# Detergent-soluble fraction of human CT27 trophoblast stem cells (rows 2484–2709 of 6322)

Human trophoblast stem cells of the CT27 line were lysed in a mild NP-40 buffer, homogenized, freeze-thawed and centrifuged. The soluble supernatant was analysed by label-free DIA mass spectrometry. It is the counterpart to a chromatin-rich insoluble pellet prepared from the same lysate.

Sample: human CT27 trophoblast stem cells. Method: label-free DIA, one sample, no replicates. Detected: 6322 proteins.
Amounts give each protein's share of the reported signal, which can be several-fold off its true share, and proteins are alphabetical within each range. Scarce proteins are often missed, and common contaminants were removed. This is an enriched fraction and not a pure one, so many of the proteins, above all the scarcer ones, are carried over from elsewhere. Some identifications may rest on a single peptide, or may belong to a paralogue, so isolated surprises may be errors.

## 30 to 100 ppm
ADPRS [Q9NX46]
ADSL [P30566]
AFAP1 [Q8N556]
AFF4 [Q9UHB7]
AGA [P20933]
AGPAT5 [Q9NUQ2]
ANAPC1 [Q9H1A4]
ANKIB1 [Q9P2G1]
ANO10 [Q9NW15]
AP2A2 [O94973]
AP3D1 [O14617]
AP3S1 [Q92572]
ARFGAP2 [Q8N6H7]
ASH2L [Q9UBL3]
ATG3 [Q9NT62]
ATP2C1 [P98194]
ATP5IF1 [Q9UII2]
ATPAF2 [Q8N5M1]
ATXN10 [Q9UBB4]
AURKB [Q96GD4]
B4GALT1 [P15291]
BAK1 [Q16611]
BMS1 [Q14692]
BOD1L1 [Q8NFC6]
BOP1 [Q14137]
BPNT1 [O95861]
BRK1 [Q8WUW1]
C8orf82 [Q6P1X6]
CA12 [O43570]
CAPN1 [P07384]
CDK2 [P24941]
CDK5RAP1 [Q96SZ6]
CDK6 [Q00534]
CDKN1C [P49918]
CNNM4 [Q6P4Q7]
CNPY4 [Q8N129]
COBL [O75128]
COBLL1 [Q53SF7]
COL9A3 [Q14050]
COPS2 [P61201]
COQ3 [Q9NZJ6]
CPSF3 [Q9UKF6]
CPT2 [P23786]
CRIM1 [Q9NZV1]
CRKL [P46109]
CRYBG1 [Q9Y4K1]
CTBP1 [Q13363]
CZIB [Q9NWV4]
DDX24 [Q9GZR7]
DHX37 [Q8IY37]
DIAPH1 [O60610]
DIS3 [Q9Y2L1]
DKK3 [Q9UBP4]
DNAJB1 [P25685]
DNAJB12 [Q9NXW2]
DNAJC11 [Q9NVH1]
DNAJC7 [Q99615]
DNM1 [Q05193]
DYNLT1 [P63172]
ECM1 [Q16610]
ELMOD2 [Q8IZ81]
EML4 [Q9HC35]
EXD2 [Q9NVH0]
EXOC6B [Q9Y2D4]
FADS3 [Q9Y5Q0]
FAM177A1 [Q8N128]
FAM234A [Q9H0X4]
FHL2 [Q14192]
FREM2 [Q5SZK8]
FRG1 [Q14331]
FUCA1 [P04066]
GATA3 [P23771]
GEMIN5 [Q8TEQ6]
GHITM [Q9H3K2]
GLT8D1 [Q68CQ7]
GOLM2 [Q6P4E1]
GOSR2 [O14653]
GPS1 [Q13098]
GRN [P28799]
GTF2B [Q00403]
GTF3C1 [Q12789]
GTPBP10 [A4D1E9]
GULP1 [Q9UBP9]
HINT3 [Q9NQE9]
HMGN1 [P05114]
HS2ST1 [Q7LGA3]
HSPA13 [P48723]
IDH3G [P51553]
IL17RA [Q96F46]
IMP3 [Q9NV31]
IQCB1 [Q15051]
ITGB5 [P18084]
ITIH5 [Q86UX2]
LDAH [Q9H6V9]
LIG3 [P49916]
LRCH4 [O75427]
MANSC1 [Q9H8J5]
MAP4K4 [O95819]
MARCHF5 [Q9NX47]
MARVELD3 [Q96A59]
MED1 [Q15648]
MED10 [Q9BTT4]
MED21 [Q13503]
MMP15 [P51511]
MMTAG2 [Q9BU76]
MPRIP [Q6WCQ1]
MRM1 [Q6IN84]
MRPS17 [Q9Y2R5]
MRPS26 [Q9BYN8]
MSH6 [P52701]
MTA3 [Q9BTC8]
MTFP1 [Q9UDX5]
MTFR1L [Q9H019]
MTX2 [O75431]
MXRA8 [Q9BRK3]
MZT2B [Q6NZ67]
NCAPG [Q9BPX3]
NCBP2 [P52298]
NCOA5 [Q9HCD5]
NELFCD [Q8IXH7]
NHSL3 [Q9P206]
NIBAN2 [Q96TA1]
NID1 [P14543]
NMD3 [Q96D46]
NUP37 [Q8NFH4]
OTUB1 [Q96FW1]
PAFAH1B2 [P68402]
PALS1 [Q8N3R9]
PAPSS1 [O43252]
PDCD6 [O75340]
PDF [Q9HBH1]
PDS5A [Q29RF7]
PELP1 [Q8IZL8]
PGM3 [O95394]
PITPNB [P48739]
PLEKHG3 [A1L390]
PLOD2 [O00469]
PLXNA2 [O75051]
PLXND1 [Q9Y4D7]
POLR2C [P19387]
POLR2D [O15514]
POLR3A [O14802]
PPID [Q08752]
PPIL4 [Q8WUA2]
PPP1R2 [P41236]
PPP6R3 [Q5H9R7]
PRKAR1A [P10644]
PRORP [O15091]
PRP4K [Q13523]
PSEN1 [P49768]
PSMB7 [Q99436]
PUM1 [Q14671]
Q6ZSR9 – Uncharacterized protein FLJ45252
QPRT [Q15274]
QRSL1 [Q9H0R6]
QSOX2 [Q6ZRP7]
RAB11A [P62491]
RAB3GAP2 [Q9H2M9]
RABL3 [Q5HYI8]
RAMAC [Q9BTL3]
RAP1GDS1 [P52306]
RBMS1 [P29558]
RCC2 [Q9P258]
RELL1 [Q8IUW5]
RFT1 [Q96AA3]
RIN1 [Q13671]
RNASET2 [O00584]
RPL38 [P63173]
RPRD2 [Q5VT52]
RPS6KA4 [O75676]
RREB1 [Q92766]
SALL4 [Q9UJQ4]
SAR1B [Q9Y6B6]
SCPEP1 [Q9HB40]
SH2D4A [Q9H788]
SH3KBP1 [Q96B97]
SLC25A10 [Q9UBX3]
SLC39A10 [Q9ULF5]
SLK [Q9H2G2]
SMAD2 [Q15796]
SMARCA5 [O60264]
SMARCE1 [Q969G3]
SMCHD1 [A6NHR9]
SMPD4 [Q9NXE4]
SNAP29 [O95721]
STRN3 [Q13033]
STX5 [Q13190]
SV2A [Q7L0J3]
SYNGR1 [O43759]
TARS2 [Q9BW92]
TAX1BP3 [O14907]
TBC1D10A [Q9BXI6]
TES [Q9UGI8]
TM9SF1 [O15321]
TMA16 [Q96EY4]
TMBIM6 [P55061]
TMEM11 [P17152]
TMEM245 [Q9H330]
TMEM38B [Q9NVV0]
TMEM41B [Q5BJD5]
TMEM68 [Q96MH6]
TMF1 [P82094]
TRA2A [Q13595]
TRIM24 [O15164]
TRIP12 [Q14669]
TSPAN9 [O75954]
TSPYL1 [Q9H0U9]
TSTD1 [Q8NFU3]
TUBG1 [P23258]
TXLNA [P40222]
TXNRD2 [Q9NNW7]
UBE2E3 [Q969T4]
UBE2K [P61086]
USE1 [Q9NZ43]
USP8 [P40818]
UXS1 [Q8NBZ7]
VBP1 [P61758]
VMA12 [Q8N511]
VPS13A [Q96RL7]
VRK1 [Q99986]
XPO5 [Q9HAV4]
YTHDF1 [Q9BYJ9]
ZC3H14 [Q6PJT7]
ZC3H4 [Q9UPT8]
ZC3HC1 [Q86WB0]
ZDHHC5 [Q9C0B5]